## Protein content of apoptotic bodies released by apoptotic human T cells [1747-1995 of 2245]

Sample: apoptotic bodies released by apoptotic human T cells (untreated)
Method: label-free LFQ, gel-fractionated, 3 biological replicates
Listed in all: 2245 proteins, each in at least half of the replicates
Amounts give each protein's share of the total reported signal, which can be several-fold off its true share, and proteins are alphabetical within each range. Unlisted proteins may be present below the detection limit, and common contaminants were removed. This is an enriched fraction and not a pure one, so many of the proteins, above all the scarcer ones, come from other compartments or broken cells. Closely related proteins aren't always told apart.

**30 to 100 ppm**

| gene | accession | known location |
| --- | --- | --- |
| AAMP | Q13685 | cell membrane and cytoplasm |
| ACAD8 | Q9UKU7 | mitochondrion |
| ACSS1 | Q9NUB1 | mitochondrion |
| ADISSP | Q9GZN8 | secreted |
| ADK | P55263 | nucleus and cytoplasm |
| AGFG1 | P52594 | nucleus and cytoplasmic vesicle |
| ALG10/ALG10B | Q5BKT4 | endoplasmic reticulum |
| ALG3 | Q92685 | endoplasmic reticulum |
| ANAPC1 | Q9H1A4 |  |
| ANKRD28 | O15084 | nucleus and nucleoplasm |
| AP1M1 | Q9BXS5 | Golgi and cytoplasmic vesicle |
| AP3D1 | O14617 | cytoplasm and Golgi |
| API5 | Q9BZZ5 | nucleus and cytoplasm |
| APIP | Q96GX9 | cytoplasm |
| APPL1 | Q9UKG1 | early endosome membrane and nucleus |
| ARFGAP2 | Q8N6H7 | cytoplasm and Golgi |
| ARFGEF1 | Q9Y6D6 | cytoplasm and perinuclear region |
| ARFIP1 | P53367 | Golgi |
| ARL8B | Q9NVJ2 | late endosome membrane and lysosome |
| ARMC1 | Q9NVT9 | cytoplasm and mitochondrion |
| ASAH1 | Q13510 | lysosome and secreted |
| ATP2A3 | Q93084 | nucleus and endoplasmic reticulum |
| ATP6V0A1 | Q93050 | cytoplasmic vesicle and clathrin-coated vesicle membrane |
| ATP6V0D1 | P61421 | membrane and lysosome |
| BCL2 | P10415 | mitochondrion and nucleus |
| CCDC124 | Q96CT7 | cytoplasm and cytoskeleton |
| CHMP2A | O43633 | late endosome membrane and nucleus |
| CNOT9 | Q92600 | nucleus and cytoplasm |
| CUL2 | Q13617 | nucleus |
| CUL3 | Q13618 | nucleus and Golgi |
| CUL4A | Q13619 |  |
| CUL4B | Q13620 | cytoplasm and nucleus |
| CYSTM1 | Q9H1C7 | membrane |
| DCUN1D5 | Q9BTE7 | nucleus and cytoplasm |
| DDRGK1 | Q96HY6 | endoplasmic reticulum |
| DERA | Q9Y315 | cytoplasm and cytoplasmic granule |
| DHODH | Q02127 | mitochondrion |
| DHRS7 | Q9Y394 | endoplasmic reticulum |
| DHX30 | Q7L2E3 | cytoplasm and mitochondrion |
| DHX36 | Q9H2U1 | nucleus and cytoplasm |
| DNPEP | Q9ULA0 | cytoplasm |
| DPP9 | Q86TI2 | cytoplasm and cytosol |
| DYNC1LI1 | Q9Y6G9 | cytoplasm and chromosome |
| ECSIT | Q9BQ95 | cytoplasm and nucleus |
| EDC4 | Q6P2E9 | cytoplasm and p-body |
| EEA1 | Q15075 | cytoplasm and early endosome membrane |
| EIF2B3 | Q9NR50 | cytoplasm and cytosol |
| EIF2B4 | Q9UI10 | cytoplasm and cytosol |
| EIF2B5 | Q13144 | cytoplasm and cytosol |
| EPHX2 | P34913 | cytoplasm and peroxisome |
| FAM114A2 | Q9NRY5 |  |
| FAM210A | Q96ND0 | membrane and mitochondrion |
| FAM98B | Q52LJ0 | nucleus and cytoplasm |
| FANCI | Q9NVI1 | nucleus and cytoplasm |
| FLOT1 | O75955 | cell membrane and endosome |
| FUBP3 | Q96I24 | nucleus |
| GAS2 | O43903 | cytoplasm and cytoskeleton |
| GCLC | P48506 |  |
| GCLM | P48507 |  |
| GEMIN5 | Q8TEQ6 | nucleus and nucleoplasm |
| GFM1 | Q96RP9 | mitochondrion |
| GINS1 | Q14691 | nucleus and chromosome |
| GINS3 | Q9BRX5 | nucleus and chromosome |
| GIPC1 | O14908 | cytoplasm and membrane |
| GLTP | Q9NZD2 | cytoplasm |
| GNE | Q9Y223 | cytoplasm and cytosol |
| GNS | P15586 | lysosome |
| GSK3B | P49841 | cytoplasm and nucleus |
| GYG1 | P46976 | cytoplasm and nucleus |
| H1-10 | Q92522 | nucleus and chromosome |
| HDHD2 | Q9H0R4 |  |
| HGH1 | Q9BTY7 |  |
| HNRNPUL2 | Q1KMD3 | nucleus |
| HTT | P42858 | cytoplasm and nucleus |
| IAH1 | Q2TAA2 |  |
| ILK | Q13418 | cell junction and focal adhesion |
| ISOC2 | Q96AB3 | cytoplasm and nucleus |
| IVD | P26440 | mitochondrion |
| KDM1A | O60341 | nucleus and chromosome |
| KIF15 | Q9NS87 | cytoplasm and cytoskeleton |
| KNTC1 | P50748 | cytoplasm and nucleus |
| KPNA4 | O00629 | cytoplasm and nucleus |
| LRRFIP1 | Q32MZ4 | nucleus and cytoplasm |
| LYAR | Q9NX58 | nucleus and nucleolus |
| MAPKAPK3 | Q16644 | nucleus and cytoplasm |
| MICOS13 | Q5XKP0 | mitochondrion |
| MMS19 | Q96T76 | nucleus and cytoplasm |
| MOCS2 | O96007 | cytoplasm and cytosol |
| MRPL11 | Q9Y3B7 | mitochondrion |
| MRPL23 | Q16540 | mitochondrion |
| MRPL40 | Q9NQ50 | mitochondrion |
| MRPL46 | Q9H2W6 | mitochondrion |
| MRPS25 | P82663 | mitochondrion |
| MRPS28 | Q9Y2Q9 | mitochondrion |
| MRPS31 | Q92665 | mitochondrion |
| MRPS33 | Q9Y291 | mitochondrion |
| MRPS6 | P82932 | mitochondrion |
| MRPS9 | P82933 | mitochondrion |
| MRTO4 | Q9UKD2 | nucleus and nucleolus |
| MT-ND5 | P03915 | mitochondrion |
| NAA25 | Q14CX7 | cytoplasm |
| NCBP1 | Q09161 | nucleus and cytoplasm |
| NDUFA9 | Q16795 | mitochondrion |
| NDUFV1 | P49821 | mitochondrion |
| NEK7 | Q8TDX7 | nucleus and cytoplasm |
| NIT1 | Q86X76 | mitochondrion and cytoplasm |
| NPC1 | O15118 | late endosome membrane and lysosome |
| NSUN2 | Q08J23 | nucleus and nucleolus |
| NT5DC1 | Q5TFE4 |  |
| NUBP2 | Q9Y5Y2 | nucleus and cytoplasm |
| NUP50 | Q9UKX7 | nucleus and nuclear pore complex |
| OSBPL9 | Q96SU4 | late endosome membrane and Golgi |
| PCYT2 | Q99447 |  |
| PDE12 | Q6L8Q7 | mitochondrion |
| PDPR | Q8NCN5 | mitochondrion |
| PMM2 | O15305 | cytoplasm |
| PNMA2 | Q9UL42 | nucleus and nucleolus |
| POFUT1 | Q9H488 | endoplasmic reticulum |
| POLDIP2 | Q9Y2S7 | mitochondrion and nucleus |
| POLR2B | P30876 | nucleus |
| PPIL3 | Q9H2H8 |  |
| PPP3CA | Q08209 | cytoplasm and cell membrane |
| PRKRA | O75569 | cytoplasm and perinuclear region |
| PSIP1 | O75475 | nucleus |
| PTK7 | Q13308 | membrane and cell junction |
| PTPN2 | P17706 | endoplasmic reticulum and nucleus |
| PURA | Q00577 | nucleus |
| QSOX2 | Q6ZRP7 | membrane and secreted |
| RAB22A | Q9UL26 | endosome membrane and cell membrane |
| RAB27A | P51159 | membrane and melanosome |
| RABGAP1 | Q9Y3P9 | cytoplasm and cytosol |
| RABGGTA | Q92696 |  |
| RAP2C | Q9Y3L5 | cytoplasm and recycling endosome membrane |
| RHOT1 | Q8IXI2 | mitochondrion |
| RNF181 | Q9P0P0 |  |
| ROMO1 | P60602 | mitochondrion |
| SDCBP | O00560 | cell junction and focal adhesion |
| SIGMAR1 | Q99720 | nucleus and cytoplasmic vesicle |
| SIPA1 | Q96FS4 | nucleus and cytoplasm |
| SLC25A12 | O75746 | mitochondrion |
| SLC25A20 | O43772 | mitochondrion |
| SLC25A4 | P12235 | mitochondrion and membrane |
| SMARCA5 | O60264 | nucleus and chromosome |
| SMU1 | Q2TAY7 | cytoplasm and nucleus |
| SNX27 | Q96L92 | early endosome membrane and cytoplasm |
| SPR | P35270 | cytoplasm |
| SRSF7 | Q16629 | nucleus and cytoplasm |
| STAG2 | Q8N3U4 | nucleus and chromosome |
| STAM | Q92783 | cytoplasm and early endosome membrane |
| STAU1 | O95793 | cytoplasm and rough endoplasmic reticulum |
| STUB1 | Q9UNE7 | cytoplasm and nucleus |
| SUMF2 | Q8NBJ7 | endoplasmic reticulum |
| SUPT6H | Q7KZ85 | nucleus |
| TBC1D4 | O60343 | cytoplasm |
| TCEA1 | P23193 | nucleus |
| TIAL1 | Q01085 | nucleus and cytoplasm |
| TMEM70 | Q9BUB7 | mitochondrion |
| TOMM70 | O94826 | mitochondrion |
| TOP2A | P11388 | cytoplasm and nucleus |
| TOP2B | Q02880 | nucleus and nucleolus |
| TRA2B | P62995 | nucleus |
| TRBC1/TRB/TRBC2 | P01850 | cell membrane |
| TSFM | P43897 | mitochondrion |
| UBA2 | Q9UBT2 | cytoplasm and nucleus |
| UBAP2L | Q14157 | nucleus and chromosome |
| UNC119B | A6NIH7 | cell projection and cilium |
| UNC45A | Q9H3U1 | cytoplasm and perinuclear region |
| UNG | P13051 | mitochondrion and nucleus |
| UPF3B | Q9BZI7 | nucleus and cytoplasm |
| UQCC2 | Q9BRT2 | mitochondrion |
| UQCRH | P07919 | mitochondrion |
| USP7 | Q93009 | nucleus and cytoplasm |
| VAV1 | P15498 |  |
| VAV3 | Q9UKW4 |  |
| WASHC4 | Q2M389 | early endosome |
| YME1L1 | Q96TA2 | mitochondrion |
| ZC3H15 | Q8WU90 | cytoplasm and nucleus |

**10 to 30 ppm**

| gene name | accession | known location |
| --- | --- | --- |
| ACAP2 | Q15057 | cell membrane and endosome membrane |
| ATP6V1F | Q16864 | cytoplasmic vesicle and secretory vesicle |
| BAK1 | Q16611 | mitochondrion |
| BRCC3 | P46736 | nucleus and cytoplasm |
| C9orf78 | Q9NZ63 | nucleus and chromosome |
| CELF1 | Q92879 | nucleus and cytoplasm |
| CLASP1 | Q7Z460 | cytoplasm and cytoskeleton |
| COMMD9 | Q9P000 | nucleus and cytoplasmic vesicle |
| CUL1 | Q13616 |  |
| DAP3 | P51398 | mitochondrion |
| DCTD | P32321 |  |
| DEK | P35659 | nucleus |
| DHCR24 | Q15392 | endoplasmic reticulum and Golgi |
| DKC1 | O60832 | nucleus and nucleolus |
| ECPAS | Q5VYK3 | endoplasmic reticulum and endosome |
| EMC3 | Q9P0I2 | endoplasmic reticulum |
| EMC4 | Q5J8M3 | endoplasmic reticulum |
| FADS2 | O95864 | endoplasmic reticulum |
| FAF2 | Q96CS3 | cytoplasm and lipid droplet |
| FAS | P25445 | cell membrane and membrane raft |
| FERMT2 | Q96AC1 | cytoplasm and cell cortex |
| FNTA | P49354 |  |
| FXR1 | P51114 | cytoplasm and cytoplasmic ribonucleoprotein granule |
| GAA | P10253 | lysosome |
| GALK1 | P51570 |  |
| GRWD1 | Q9BQ67 | nucleus and nucleolus |
| HBS1L | Q9Y450 | cytoplasm |
| HEATR1 | Q9H583 | nucleus and nucleolus |
| HECTD1 | Q9ULT8 |  |
| HEXA | P06865 | lysosome |
| HGS | O14964 | cytoplasm and early endosome membrane |
| KIFBP | Q96EK5 | cytoplasm and cytoskeleton |
| KPNA1 | P52294 | cytoplasm and nucleus |
| LPXN | O60711 | cytoplasm and cell junction |
| LRRC20 | Q8TCA0 |  |
| LUC7L2 | Q9Y383 | nucleus and nucleoplasm |
| MKI67 | P46013 | chromosome and nucleus |
| MRPL22 | Q9NWU5 | mitochondrion |
| MRPS22 | P82650 | mitochondrion |
| MSTO1 | Q9BUK6 | mitochondrion and cytoplasm |
| NDUFS5 | O43920 | mitochondrion |
| NFKB1 | P19838 | cytoplasm and nucleus |
| NLN | Q9BYT8 | mitochondrion and cytoplasm |
| NUDT4 | Q9NZJ9 | cytoplasm |
| NUP153 | P49790 | nucleus and nuclear pore complex |
| PARVG | Q9HBI0 | cell junction and focal adhesion |
| PDHB | P11177 | mitochondrion |
| PPP4C | P60510 | cytoplasm and nucleus |
| PPP6R1 | Q9UPN7 | cytoplasm |
| PPP6R3 | Q5H9R7 | cytoplasm and nucleus |
| PSPC1 | Q8WXF1 | nucleus and nucleolus |
| PTRHD1 | Q6GMV3 |  |
| QTRT1 | Q9BXR0 | cytoplasm and mitochondrion |
| RAB4A | P20338 | membrane and cytoplasm |
| RBM39 | Q14498 | nucleus |
| RFTN1 | Q14699 | cell membrane and cytoplasm |
| RPS6KA3 | P51812 | nucleus and cytoplasm |
| SCARB2 | Q14108 | lysosome |
| SEC24B | O95487 | cytoplasmic vesicle and copii-coated vesicle membrane |
| SEPTIN3 | Q9UH03 | cytoplasm and cytoskeleton |
| SKIC8 | Q9GZS3 | nucleus and cytoplasm |
| STXBP1 | P61764 | cytoplasm and cytosol |
| STXBP2 | Q15833 |  |
| SUPT5H | O00267 | nucleus |
| TBC1D5 | Q92609 | endosome membrane and cytoplasmic vesicle |
| TBL1XR1 | Q9BZK7 | nucleus |
| TMEM30A | Q9NV96 | membrane and cell membrane |
| TRAPPC5 | Q8IUR0 | Golgi and endoplasmic reticulum |
| TRIR | Q9BQ61 |  |
| XRCC1 | P18887 | nucleus and chromosome |
| XRN1 | Q8IZH2 | cytoplasm |
| YRDC | Q86U90 | cytoplasm and mitochondrion |